## Rattus norvegicus Ift70a2 (Intraflagellar transport protein 70A2)

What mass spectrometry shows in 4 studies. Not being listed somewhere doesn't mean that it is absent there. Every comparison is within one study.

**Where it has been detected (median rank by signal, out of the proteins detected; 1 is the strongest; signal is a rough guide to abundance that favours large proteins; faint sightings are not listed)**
testis: rank 1500 of 2900 (3 studies, 1500 to 2000)

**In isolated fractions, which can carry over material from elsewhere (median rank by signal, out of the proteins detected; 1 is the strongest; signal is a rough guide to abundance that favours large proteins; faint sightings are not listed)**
spermatids, manchette: rank 480 of 1700 (1 study)

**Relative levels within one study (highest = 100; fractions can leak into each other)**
testis 100, kidney 17, lung 11

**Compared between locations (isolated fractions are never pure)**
testis vs liver, both fresh frozen — Rattus norvegicus — quantified only in testis frozen (n=4)
testis vs kidney — Rattus norvegicus — 3.6-fold higher (n=4)